Phosphatidylcholine, sphingolipid and phosphatidylserine species in human esophageal adenocarcinoma versus normal esophagus

Esophageal adenocarcinoma arises from Barrett's esophagus, a columnar metaplasia of the normally squamous lining that is linked to acid and bile reflux and obesity. Tumour biopsies were compared with biopsies of healthy squamous esophagus using targeted LC-MS of phosphatidylcholines, sphingomyelins, ceramides and phosphatidylserines. Dihydroceramides carry a saturated sphinganine base (18:0) and are converted to ceramides (18:1 base) by the desaturase DEGS1.

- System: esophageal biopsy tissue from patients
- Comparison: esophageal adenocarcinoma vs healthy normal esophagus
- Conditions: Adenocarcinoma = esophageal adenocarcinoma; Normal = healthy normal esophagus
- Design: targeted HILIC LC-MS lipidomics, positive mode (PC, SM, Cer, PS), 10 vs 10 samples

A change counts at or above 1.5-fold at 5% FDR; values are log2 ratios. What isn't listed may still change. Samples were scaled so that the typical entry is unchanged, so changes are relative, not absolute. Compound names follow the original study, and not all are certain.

Of 103 compounds compared, 25 were higher and 24 lower in “Adenocarcinoma” than in “Normal”.

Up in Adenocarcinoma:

| compound | log2 ratio |
| --- | --- |
| Cer 18:2;O2/16:0 | +2.1 |
| PC 36:4 | +2.0 |
| Cer 18:1;O2/22:2 | +1.9 |
| PC 38:0 | +1.9 |
| PC 38:4 | +1.8 |
| PC 38:5 | +1.8 |
| Cer 18:1;O2/22:3 | +1.6 |
| Cer 18:1;O2/20:2 | +1.5 |
| Cer 18:1;O2/16:0 | +1.5 |
| Cer 18:2;O2/16:1 | +1.4 |
| PC 40:5 | +1.4 |
| Cer 18:2;O2/22:0 | +1.4 |
| PC 40:4 | +1.4 |
| PC 36:5 | +1.2 |
| PC 40:6 | +1.1 |
| PC 40:7 | +1.1 |
| PC 34:2 | +1.1 |
| Cer 18:2;O2/20:0 | +1.0 |
| PC 36:3 | +0.9 |
| PC 38:3 | +0.9 |
| PC 40:8 | +0.9 |
| PC 38:6 | +0.8 |
| Cer 18:1;O2/22:5 | +0.8 |
| PC 40:3 | +0.7 |
| PC 36:2 | +0.6 |

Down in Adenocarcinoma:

| metabolite | log2 ratio |
| --- | --- |
| Cer 18:0;O2/26:1 | -5.4 |
| PS 32:1 | -5.1 |
| Cer 18:0;O2/20:0 | -3.8 |
| Cer 18:0;O2/26:2 | -3.8 |
| Cer 18:1;O2/26:1 | -3.3 |
| Cer 18:0;O2/18:0 | -3.1 |
| Cer 18:0;O2/24:0 | -2.7 |
| Cer 18:0;O2/14:0 | -2.7 |
| PS 34:1 | -2.6 |
| Cer 18:0;O2/22:0 | -2.3 |
| SM 18:1;O2/26:0 | -1.9 |
| PS 32:0 | -1.8 |
| SM 18:0;O2/20:0 | -1.6 |
| PC 30:1 | -1.5 |
| PS 34:0 | -1.5 |
| SM 18:0;O2/18:0 | -1.4 |
| Cer 18:1;O2/26:0 | -1.2 |
| SM 18:1;O2/22:6 | -1.1 |
| PS 36:2 | -1.0 |
| PC 40:1 | -0.9 |
| SM 18:1;O2/26:1 | -0.9 |
| PC 32:1 | -0.8 |
| PC 32:2 | -0.8 |
| SM 18:0;O2/22:0 | -0.7 |

Dihydroceramides with an 18:0 base, and sphingomyelins with the same base, are lower in tumour, while several ceramides with an 18:1 or 18:2 base are higher, fitting greater conversion of dihydroceramide to ceramide. Phosphatidylcholines with four or more double bonds, such as PC 36:4, 38:4 and 38:5, are among the strongest increases, consistent with more polyunsaturated fatty acid synthesis. The comparison is between a glandular tumour and squamous epithelium, so part of the difference reflects the change of tissue type; the tumour group also includes one biopsy that histology later called squamous cell carcinoma.